**GLYMA_18G286200 (Beta-hexosaminidase) in Glycine max [A0A368UGN5]**

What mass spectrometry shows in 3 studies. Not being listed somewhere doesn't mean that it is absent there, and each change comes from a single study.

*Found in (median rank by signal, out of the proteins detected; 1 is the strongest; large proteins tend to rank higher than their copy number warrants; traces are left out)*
root — no. 1200 of 5500 (1 study)
leaf — no. 1500 of 7200 (1 study)
radicle — no. 1400 of 3100 (1 study)